Title: LSM2 homolog, U6 small nuclear RNA and mRNA degradation associated (Lsm2) in Rattus norvegicus

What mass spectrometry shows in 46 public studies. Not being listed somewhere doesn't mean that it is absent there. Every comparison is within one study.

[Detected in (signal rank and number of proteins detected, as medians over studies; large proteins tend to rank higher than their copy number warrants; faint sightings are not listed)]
NR8383 cells	no. 1300 of 6000 (1 study)
thymus	no. 1100 of 3800 (1 study)
cerebral cortex	no. 1300 of 3900 (1 study)
bone marrow mesenchymal stromal cells	no. 1900 of 7300 (1 study)
ovary	no. 1200 of 2400 (1 study)
INS-1E cells	no. 2500 of 10000 (1 study)
heart left ventricle	no. 1400 of 2800 (1 study)
atrial cardiomyocytes	no. 1800 of 4400 (1 study)
astrocytes	no. 1700 of 3700 (1 study)
trigeminal ganglion	no. 1900 of 4800 (1 study)
lung	no. 2500 of 7600 (2 studies, 2200 to 2700)
PC12 cells	no. 1700 of 3700 (2 studies, 1700 to 1800)
testis	no. 2000 of 4400 (2 studies, 1800 to 2300)
submandibular gland	no. 2100 of 4700 (1 study)
skeletal muscle	no. 1900 of 3400 (1 study)
nucleus accumbens	no. 2600 of 5900 (2 studies, 2500 to 2600)
cardiomyocytes	no. 2300 of 4800 (2 studies, 2000 to 2600)
left atrium	no. 2500 of 5600 (1 study)
INS-1 cells	no. 2300 of 4600 (1 study)
hippocampus	no. 2800 of 6400 (4 studies, 2100 to 3900)
medial prefrontal cortex	no. 2500 of 4500 (1 study)
liver	no. 2300 of 3900 (6 studies, 1700 to 4900)
left ventricle	no. 2800 of 5400 (1 study)
right atrium	no. 2900 of 5700 (1 study)
right ventricle	no. 2800 of 5300 (1 study)
neurointermediate lobe of pituitary	no. 3300 of 7400 (2 studies, 2700 to 3900)
heart primordium	no. 3300 of 7200 (1 study)
oligodendrocyte precursor cells	no. 2300 of 3400 (1 study)
kidney	no. 3200 of 6500 (2 studies, 2700 to 3800)
heart	no. 3100 of 5500 (4 studies, 920 to 4600)
medial amygdala	no. 3000 of 4500 (1 study)
primitive heart tube	no. 3800 of 7100 (1 study)
cultured neuronal cells	no. 3600 of 6300 (1 study)
spinal cord	no. 3800 of 6900 (2 studies, 3600 to 3900)
frontal cortex	no. 4200 of 6700 (1 study)

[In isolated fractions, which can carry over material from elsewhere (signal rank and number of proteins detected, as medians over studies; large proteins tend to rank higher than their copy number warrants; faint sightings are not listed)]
INS-1E cells, nucleus	no. 1100 of 9300 (1 study)
INS-1E cells, cytoplasm	no. 1800 of 6800 (1 study)

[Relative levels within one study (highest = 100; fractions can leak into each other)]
fractions of INS-1E cells: nucleus 100, cytoplasm 45, whole 23, membranes 11

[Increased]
7-day myotubes vs undifferentiated myoblasts, in membrane-enriched fraction of rat L6 myoblast cell line differentiated into myotubes: 1.4-fold (n=3)
Torin1 vs untreated, Fam134a knockout, in rat RCS chondrosarcoma cells: 1.7-fold (n=4)

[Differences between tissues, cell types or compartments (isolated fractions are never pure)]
membrane fraction vs total lysate, in Rattus norvegicus INS-1E cells: 2.5-fold lower (n=3)
nucleus vs total lysate, in Rattus norvegicus INS-1E cells: 3.7-fold higher (n=3)